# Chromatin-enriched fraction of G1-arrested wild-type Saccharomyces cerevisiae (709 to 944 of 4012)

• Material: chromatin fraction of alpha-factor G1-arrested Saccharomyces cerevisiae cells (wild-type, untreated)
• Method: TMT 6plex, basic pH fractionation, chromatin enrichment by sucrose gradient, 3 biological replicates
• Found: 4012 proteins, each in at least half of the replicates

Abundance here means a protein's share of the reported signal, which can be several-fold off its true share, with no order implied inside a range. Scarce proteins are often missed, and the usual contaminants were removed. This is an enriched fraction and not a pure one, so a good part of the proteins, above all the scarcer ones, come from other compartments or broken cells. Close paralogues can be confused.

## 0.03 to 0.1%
Amidophosphoribosyltransferase (ADE4) [P04046]; Protein APA1 (APA1) [P16550]: usual location: cytoplasm and nucleus; Protein ASG7 (ASG7) [P46993]: usual location: endomembrane system; Cell division control protein 12 (CDC12) [P32468]: usual location: membrane and bud neck; Spindle pole body-associated protein CIK1 (CIK1) [Q01649]: usual location: nucleus and cytoplasm; Exportin-1 (CRM1) [P30822]: usual location: nucleus and cytoplasm; Cytochrome c isoform 1 (CYC1) [P00044]: usual location: mitochondrion; 6-phosphogluconate dehydrogenase, decarboxylating 1 (GND1) [P38720]: usual location: cytoplasm; Protein arginine N-methyltransferase 1 (HMT1) [P38074]: usual location: nucleus; Acetolactate synthase catalytic subunit, mitochondrial (ILV2) [P07342]: usual location: mitochondrion; Target of rapamycin complex 1 subunit KOG1 (KOG1) [P38873]: usual location: cell membrane and vacuole; Succinate--CoA ligase [ADP-forming] subunit beta, mitochondrial (LSC2) [P53312]: usual location: mitochondrion; Mitochondrial phosphate carrier protein (MIR1) [P23641]: usual location: mitochondrion; DNA polymerase epsilon catalytic subunit A (POL2) [P21951]: usual location: nucleus; Proteasome subunit alpha type-2 (PRE8) [P23639]: usual location: cytoplasm and nucleus; Pre-tRNA-processing protein PTA1 (PTA1) [Q01329]: usual location: nucleus; 26S proteasome regulatory subunit RPN5 (RPN5) [Q12250]; 26S proteasome regulatory subunit RPN6 (RPN6) [Q12377]; Ribosomal RNA-processing protein 14 (RRP14) [P36080]: usual location: nucleus and nucleolus; Single-stranded nucleic acid-binding protein (SBP1) [P10080]: usual location: cytoplasm and nucleus; Nucleoporin SEH1 (SEH1) [P53011]: usual location: nucleus and nuclear pore complex; Actin cytoskeleton-regulatory complex protein SLA1 (SLA1) [P32790]: usual location: nucleus and cell membrane; ATP-dependent rRNA helicase SPB4 (SPB4) [P25808]: usual location: nucleus and nucleolus.
Transcription initiation factor IIE subunit alpha (TFA1) [P36100]: usual location: nucleus; Transcription initiation factor IIE subunit beta (TFA2) [P36145]: usual location: nucleus; Transcription factor tau 60 kDa subunit (TFC8) [Q12308]: usual location: nucleus; Transcription initiation factor IIF subunit beta (TFG2) [P41896]: usual location: nucleus; Eukaryotic initiation factor 4F subunit p130 (TIF4632) [P39936]: usual location: cytoplasm; Translation machinery-associated protein 46 (TMA46) [Q12000]: usual location: cytoplasm; Ribosome biogenesis protein TSR1 (TSR1) [Q07381]: usual location: cytoplasm and nucleus; Transposon Ty1-MR1 Gag-Pol polyprotein (TY1B-MR1) [Q04214]: usual location: cytoplasm and nucleus; DnaJ protein homolog XDJ1 (XDJ1) [P39102]: usual location: mitochondrion; Condensin complex subunit 3 (YCG1) [Q06680]: usual location: nucleus and cytoplasm; Casein kinase I homolog 2 (YCK2) [P23292]: usual location: cell membrane.

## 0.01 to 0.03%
Alanine/arginine aminopeptidase (AAP1) [P37898]; Aspartate aminotransferase, cytoplasmic (AAT2) [P23542]: usual location: cytoplasm and peroxisome; ARS-binding factor 1 (ABF1) [P14164]: usual location: nucleus; Actin-binding protein (ABP1) [P15891]: usual location: cytoplasm and cytoskeleton; Bifunctional purine biosynthesis protein ADE16 (ADE16) [P54113]: usual location: cytoplasm and cytosol; Bifunctional purine biosynthetic protein ADE5,7 (ADE57) [P07244]: usual location: cytoplasm; Alcohol dehydrogenase 3, mitochondrial (ADH3) [P07246]: usual location: mitochondrion; NADP-dependent alcohol dehydrogenase 6 (ADH6) [Q04894]: usual location: cytoplasm and nucleus; Adenylate kinase (ADK1) [P07170]: usual location: cytoplasm and cytosol; Peroxiredoxin AHP1 (AHP1) [P38013]: usual location: cytoplasm; AP-1 complex subunit mu-1-I (APM1) [Q00776]: usual location: cytoplasmic vesicle and clathrin-coated vesicle membrane; Sterol O-acyltransferase 2 (ARE2) [P53629]: usual location: endoplasmic reticulum; Protein ARG5,6, mitochondrial (ARG5,6) [Q01217]: usual location: mitochondrion; Actin-like protein ARP6 (ARP6) [Q12509]: usual location: cytoplasm and nucleus; Activator of stress genes 1 (ASG1) [P40467]: usual location: nucleus; Nucleoporin ASM4 (ASM4) [Q05166]: usual location: nucleus and nuclear pore complex; L-asparaginase 1 (ASP1) [P38986]: usual location: cytoplasm; Protein BCP1 (BCP1) [Q06338]: usual location: cytoplasm and nucleus; Bromodomain-containing factor 2 (BDF2) [Q07442]: usual location: cytoplasm and nucleus; E3 ubiquitin-protein ligase BRE1 (BRE1) [Q07457]: usual location: nucleus; Superoxide dismutase 1 copper chaperone (CCS1) [P40202]: usual location: cytoplasm and mitochondrion; Protein phosphatase PP2A regulatory subunit B (CDC55) [Q00362]; Protein CFT1 (CFT1) [Q06632]: usual location: nucleus; Casein kinase II subunit alpha (CKA1) [P15790]; Cytochrome b-c1 complex subunit 1, mitochondrial (COR1) [P07256]: usual location: mitochondrion.
Peptidyl-prolyl cis-trans isomerase C, mitochondrial (CPR3) [P25719]: usual location: mitochondrion; Coronin-like protein (CRN1) [Q06440]; Copper transport protein CTR1 (CTR1) [P49573]: usual location: cell membrane; ATP-dependent RNA helicase DBP5 (DBP5) [P20449]: usual location: cytoplasm and nucleus; Asparagine--tRNA ligase, cytoplasmic (DED81) [P38707]: usual location: cytoplasm and cytosol; Probable ATP-dependent RNA helicase DHR2 (DHR2) [P36009]: usual location: nucleus and nucleolus; Vacuolar protein-sorting-associated protein 46 (DID2) [P69771]: usual location: endosome membrane and endomembrane system; Phospholipid-transporting ATPase DNF2 (DNF2) [Q12675]: usual location: cell membrane; Protein DOM34 (DOM34) [P33309]: usual location: cytoplasm; Fe-S cluster assembly protein DRE2 (DRE2) [P36152]: usual location: cytoplasm and mitochondrion; Protein-lysine N-methyltransferase EFM1 (EFM1) [P38732]: usual location: cytoplasm; Transcription elongation factor 1 (ELF1) [P36053]: usual location: nucleus; Elongator complex protein 2 (ELP2) [P42935]: usual location: cytoplasm and nucleus; ER membrane protein complex subunit 1 (EMC1) [P25574]: usual location: endoplasmic reticulum; Enolase 1 (ENO1) [P00924]: usual location: cytoplasm; Squalene epoxidase ERG1 (ERG1) [P32476]: usual location: microsome membrane and endoplasmic reticulum; Delta(24(24(1)))-sterol reductase ERG4 (ERG4) [P25340]: usual location: endoplasmic reticulum; C-22 sterol desaturase ERG5 (ERG5) [P54781]: usual location: endoplasmic reticulum; ER-localized J domain-containing protein 5 (ERJ5) [P43613]: usual location: endoplasmic reticulum; Protein ERP1 (ERP1) [Q05359]: usual location: endoplasmic reticulum; Long-chain-fatty-acid--CoA ligase 4 (FAA4) [P47912]: usual location: lipid droplet; FK506-binding protein 1 (FPR1) [P20081]: usual location: cytoplasm and mitochondrion; Phenylalanine--tRNA ligase beta subunit (FRS1) [P15624]: usual location: cytoplasm; 1,3-beta-glucanosyltransferase GAS1 (GAS1) [P22146]: usual location: cell membrane and secreted; Translation initiation factor eIF2B subunit gamma (GCD1) [P09032]: usual location: cytoplasm and cytosol.
tRNA (adenine(58)-N(1))-methyltransferase non-catalytic subunit TRM6 (GCD10) [P41814]: usual location: nucleus; tRNA (adenine(58)-N(1))-methyltransferase catalytic subunit TRM61 (GCD14) [P46959]: usual location: nucleus; ATPase GET3 (GET3) [Q12154]: usual location: cytoplasm and endoplasmic reticulum; Serine/threonine-protein kinase GIN4 (GIN4) [Q12263]: usual location: cytoplasm and bud neck; Glucokinase-1 (GLK1) [P17709]; ADP-ribosylation factor GTPase-activating protein GLO3 (GLO3) [P38682]: usual location: Golgi; Glutamate--cysteine ligase (GSH1) [P32477]; Heme-responsive zinc finger transcription factor HAP1 (HAP1) [P0CE41]: usual location: nucleus; Hsp90 co-chaperone HCH1 (HCH1) [P53834]: usual location: cytoplasm and nucleus; E3 ubiquitin-protein ligase HEL2 (HEL2) [Q05580]: usual location: cytoplasm; 5-aminolevulinate synthase, mitochondrial (HEM1) [P09950]: usual location: mitochondrion; Protein HIR2 (HIR2) [P32480]: usual location: nucleus and chromosome; Histone transcription regulator 3 (HIR3) [P47171]: usual location: nucleus and chromosome; Histone promoter control protein 2 (HPC2) [Q01448]: usual location: nucleus and chromosome; Casein kinase I homolog HRR25 (HRR25) [P29295]: usual location: cytoplasm and nucleus; High-affinity glucose transporter HXT2 (HXT2) [P23585]: usual location: membrane; Protein IFH1 (IFH1) [P39520]: usual location: nucleus; Inorganic pyrophosphatase (IPP1) [P00817]: usual location: cytoplasm; WD repeat-containing protein JIP5 (JIP5) [Q06214]: usual location: nucleus and nucleolus; Karyogamy protein KAR4 (KAR4) [P25583]: usual location: nucleus and cytoplasm; Serine palmitoyltransferase 2 (LCB2) [P40970]: usual location: cytoplasm and endoplasmic reticulum; Chromatin structure-remodeling complex protein RSC14 (LDB7) [P38210]: usual location: nucleus; PX domain-containing protein LEC1 (LEC1) [Q06839]: usual location: endoplasmic reticulum and lipid droplet; 2-isopropylmalate synthase (LEU4) [P06208]: usual location: cytoplasm and mitochondrion; Lysine biosynthesis regulatory protein LYS14 (LYS14) [P40971]: usual location: nucleus.
Homocitrate synthase, mitochondrial (LYS21) [Q12122]: usual location: mitochondrion; Transcription factor MBP1 (MBP1) [P39678]: usual location: nucleus; Protein kinase MCK1 (MCK1) [P21965]; DNA replication licensing factor MCM2 (MCM2) [P29469]: usual location: nucleus; Transcriptional regulator MIT1 (MIT1) [P40002]: usual location: cytoplasm and nucleus; Post-transcriptional regulator MKT1 (MKT1) [P40850]: usual location: cytoplasm and cytosol; Probable alpha-1,6-mannosyltransferase MNN10 (MNN10) [P50108]: usual location: endoplasmic reticulum and Golgi; Probable alpha-1,6-mannosyltransferase MNN11 (MNN11) [P46985]: usual location: Golgi; Large ribosomal subunit protein mL38 (MRPL35) [Q06678]: usual location: mitochondrion; Meiotic sister-chromatid recombination protein 3 (MSC3) [Q05812]: usual location: cell membrane; Phosphatidylinositol 4-phosphate 5-kinase MSS4 (MSS4) [P38994]: usual location: cell membrane; Small ribosomal subunit protein uS4m (NAM9) [P27929]: usual location: mitochondrion; Non-histone protein 10 (NHP10) [Q03435]: usual location: nucleus; Nonsense-mediated mRNA decay protein 5 (NMD5) [P46970]: usual location: nucleus and cytoplasm; Nucleolar complex-associated protein 3 (NOC3) [Q07896]: usual location: nucleus and nucleolus; Nucleolar protein 16 (NOP16) [P40007]: usual location: nucleus and nucleolus; Ribosome biogenesis protein NSA2 (NSA2) [P40078]: usual location: nucleus and nucleolus; Lysophospholipase NTE1 (NTE1) [Q04958]: usual location: endoplasmic reticulum and lipid droplet; Nucleoporin NUP159 (NUP159) [P40477]: usual location: nucleus and nuclear pore complex; Origin recognition complex subunit 2 (ORC2) [P32833]: usual location: nucleus; Poly(A) RNA polymerase protein 2 (PAP2) [P53632]: usual location: nucleus; Deadenylation-dependent mRNA-decapping factor PAT1 (PAT1) [P25644]: usual location: cytoplasm and nucleus; PAB1-binding protein 2 (PBP2) [P38151]: usual location: nucleus; Pyruvate dehydrogenase E1 component subunit beta, mitochondrial (PDB1) [P32473]: usual location: mitochondrion; Protein disulfide-isomerase (PDI1) [P17967]: usual location: endoplasmic reticulum.
NuA3 HAT complex component PDP3 (PDP3) [Q06188]: usual location: nucleus and cytoplasm; Vacuolar membrane protein PEP3 (PEP3) [P27801]: usual location: vacuole; Low-affinity phosphate transporter PHO91 (PHO91) [P27514]: usual location: vacuole; Calcium-transporting ATPase 1 (PMR1) [P13586]: usual location: Golgi; Dolichyl-phosphate-mannose--protein mannosyltransferase 2 (PMT2) [P31382]: usual location: endoplasmic reticulum; Dolichyl-phosphate-mannose--protein mannosyltransferase 4 (PMT4) [P46971]: usual location: endoplasmic reticulum; DNA polymerase delta catalytic subunit (POL3) [P15436]: usual location: nucleus; Serine/threonine-protein phosphatase T (PPT1) [P53043]: usual location: nucleus; Serine/threonine-protein phosphatase PP-Z1 (PPZ1) [P26570]; Cerevisin (PRB1) [P09232]: usual location: vacuole; Ribose-phosphate pyrophosphokinase 3 (PRS3) [P38689]: usual location: cytoplasm; Importin subunit beta-3 (PSE1) [P32337]: usual location: cytoplasm and nucleus; Nuclear and cytoplasmic polyadenylated RNA-binding protein PUB1 (PUB1) [P32588]: usual location: cytoplasm and nucleus; Pumilio homology domain family member 4 (PUF4) [P25339]; tRNA pseudouridine synthase 4 (PUS4) [P48567]: usual location: nucleus and mitochondrion; Polyol phosphate phosphatase PYP1 (PYP1) [P53981]: usual location: cytoplasm and nucleus; Flap endonuclease 1 (RAD27) [P26793]: usual location: nucleus and nucleolus; DNA repair protein RAD5 (RAD5) [P32849]: usual location: cytoplasm and nucleus; DNA repair protein RAD9 (RAD9) [P14737]: usual location: nucleus; Ribosome-interacting GTPase 2 (RBG2) [P53295]: usual location: cytoplasm; Respiratory supercomplex factor 2, mitochondrial (RCF2) [P53721]: usual location: mitochondrion; 25S rRNA (cytosine(2278)-C(5))-methyltransferase (RCM1) [P53972]: usual location: nucleus and nucleolus; Rho GDP-dissociation inhibitor (RDI1) [Q12434]: usual location: cytoplasm; Replication factor C subunit 2 (RFC2) [P40348]: usual location: nucleus; RHO GTPase-activating protein RGD1 (RGD1) [P38339]: usual location: cytoplasm.
Chromatin assembly factor 1 subunit A (RLF2) [Q12495]: usual location: nucleus; Ribonuclease 3 (RNT1) [Q02555]; DNA-directed RNA polymerases I, II, and III subunit RPABC4 (RPC10) [P40422]: usual location: nucleus and nucleolus; Ribosome production factor 1 (RPF1) [P38805]: usual location: nucleus and nucleolus; Ribosome biogenesis protein RPF2 (RPF2) [P36160]: usual location: nucleus and nucleolus; Large ribosomal subunit protein eL29 (RPL29) [P05747]: usual location: cytoplasm; Large ribosomal subunit protein eL37A (RPL37A) [P49166]: usual location: cytoplasm; 26S proteasome regulatory subunit RPN9 (RPN9) [Q04062]; Small ribosomal subunit protein uS2A (RPS0A) [P32905]: usual location: cytoplasm; Small ribosomal subunit protein eS28B (RPS28B) [P0C0X0]: usual location: cytoplasm; 26S proteasome regulatory subunit 4 homolog (RPT2) [P40327]: usual location: cytoplasm and nucleus; 26S proteasome regulatory subunit 6A (RPT5) [P33297]: usual location: cytoplasm and nucleus; Ribosomal RNA-processing protein 15 (RRP15) [Q06511]: usual location: nucleus and nucleolus; Ribosome assembly protein 4 (RSA4) [P25382]: usual location: nucleus and nucleolus; Small ribosomal subunit protein mS46 (RSM28) [Q03430]: usual location: mitochondrion; Restriction of telomere capping protein 1 (RTC1) [Q08281]: usual location: vacuole; Reduced viability upon starvation protein 167 (RVS167) [P39743]: usual location: cytoplasm and cytoskeleton; Phosphatidylinositol-3-phosphatase SAC1 (SAC1) [P32368]: usual location: endoplasmic reticulum and Golgi; GTPase-activating protein SAC7 (SAC7) [P17121]: usual location: cytoplasm and cytoskeleton; S-adenosylmethionine synthase 2 (SAM2) [P19358]; DnaJ-related protein SCJ1 (SCJ1) [P25303]: usual location: endoplasmic reticulum; Succinate dehydrogenase [ubiquinone] flavoprotein subunit, mitochondrial (SDH1) [Q00711]: usual location: mitochondrion; Ribosome maturation protein SDO1 (SDO1) [Q07953]: usual location: cytoplasm and nucleus; Protein transport protein SEC1 (SEC1) [P30619]; Protein transport protein SEC13 (SEC13) [Q04491]: usual location: cytoplasmic vesicle and copii-coated vesicle membrane.
Protein transport protein SEC23 (SEC23) [P15303]: usual location: cytoplasmic vesicle and copii-coated vesicle membrane; Protein transport protein SEC31 (SEC31) [P38968]: usual location: cytoplasmic vesicle and copii-coated vesicle membrane; Ras-related protein SEC4 (SEC4) [P07560]: usual location: cytoplasmic vesicle and secretory vesicle membrane; ADP-ribosylation factor guanine nucleotide-exchange factor SEC7 (SEC7) [P11075]: usual location: cytoplasm and Golgi; Eisosome protein SEG2 (SEG2) [P34250]: usual location: cell membrane; D-3-phosphoglycerate dehydrogenase 2 (SER33) [P40510]; Histone-lysine N-methyltransferase, H3 lysine-36 specific (SET2) [P46995]: usual location: nucleus and chromosome; SAGA complex subunit SGF73 (SGF73) [P53165]: usual location: nucleus and cytoplasm; Serine/threonine-protein kinase BUR1 (SGV1) [P23293]: usual location: nucleus; Seventh homolog of septin 1 (SHS1) [Q07657]: usual location: membrane and bud neck; NAD-dependent histone deacetylase SIR2 (SIR2) [P06700]: usual location: nucleus and nucleolus; Antiviral helicase SKI2 (SKI2) [P35207]: usual location: cytoplasm; CRE-binding bZIP protein SKO1 (SKO1) [Q02100]: usual location: nucleus; Sigma-like sequence protein 1, mitochondrial (SLS1) [P42900]: usual location: mitochondrion; Carbon catabolite-derepressing protein kinase (SNF1) [P06782]: usual location: cytoplasm and nucleus; Pre-mRNA-splicing factor SNU114 (SNU114) [P36048]: usual location: nucleus; 66 kDa U4/U6.U5 small nuclear ribonucleoprotein component (SNU66) [Q12420]: usual location: nucleus; Ribosome assembly protein SQT1 (SQT1) [P35184]; Importin subunit alpha (SRP1) [Q02821]: usual location: cytoplasm and perinuclear region; Signal recognition particle subunit SRP68 (SRP68) [P38687]: usual location: cytoplasm and nucleus; Dolichyl-diphosphooligosaccharide--protein glycosyltransferase subunit STT3 (STT3) [P39007]: usual location: endoplasmic reticulum; Eukaryotic translation initiation factor 2 subunit alpha (SUI2) [P20459]: usual location: cytoplasm and cytosol; Ceramide-binding protein SVF1 (SVF1) [Q05515]: usual location: Golgi and endoplasmic reticulum; SWI/SNF global transcription activator complex subunit SWP82 (SWP82) [P43554]: usual location: nucleus; Transcription initiation factor TFIID subunit 13 (TAF13) [P11747]: usual location: nucleus.
SAGA complex/transcription factor TFIID complex subunit TAF6 (TAF6) [P53040]: usual location: nucleus and cytoplasm; Transaldolase (TAL1) [P15019]; General transcription and DNA repair factor IIH subunit TFB1 (TFB1) [P32776]: usual location: nucleus; General transcription and DNA repair factor IIH subunit TFB4 (TFB4) [Q12004]: usual location: nucleus; Transcription factor tau 131 kDa subunit (TFC4) [P33339]: usual location: nucleus; Eukaryotic translation initiation factor 4B (TIF3) [P34167]; Protein TOM71 (TOM71) [P38825]: usual location: mitochondrion; tRNA ligase (TRL1) [P09880]; tRNA (guanine-N(7)-)-methyltransferase non-catalytic subunit TRM82 (TRM82) [Q03774]: usual location: nucleus; Peroxiredoxin TSA1 (TSA1) [P34760]: usual location: cytoplasm; E3 ubiquitin-protein ligase UBR1 (UBR1) [P19812]; V-type proton ATPase subunit E (VMA4) [P22203]: usual location: vacuole; V-type proton ATPase subunit D (VMA8) [P32610]: usual location: vacuole; Vacuolar protein sorting-associated protein 45 (VPS45) [P38932]: usual location: cytoplasm and vacuole; Dolichyl-diphosphooligosaccharide--protein glycosyltransferase subunit WBP1 (WBP1) [P33767]: usual location: endoplasmic reticulum; ATP-dependent bile acid permease (YBT1) [P32386]: usual location: vacuole; Casein kinase I homolog 3 (YCK3) [P39962]: usual location: cell membrane and nucleus; Uncharacterized protein YCR016W (YCR016W) [P25617]; Uncharacterized protein YDR124W (YDR124W) [Q04608]; Uncharacterized protein YHR127W (YHR127W) [P38833]; Uncharacterized transcriptional regulatory protein YLL054C (YLL054C) [Q12244]: usual location: nucleus; Glucose-6-phosphate 1-epimerase (YMR099C) [Q03161]; Putative methyltransferase YMR310C (YMR310C) [Q04867]: usual location: nucleus; UPF0674 endoplasmic reticulum membrane protein YNR021W (YNR021W) [P53723]: usual location: endoplasmic reticulum; Y' element ATP-dependent helicase protein 1 copy 7 (YRF1-7) [P0CX15].
Mitochondrial inner membrane m-AAA protease component YTA12 (YTA12) [P40341]: usual location: mitochondrion; Protein ZEO1 (ZEO1) [Q08245]: usual location: cell membrane.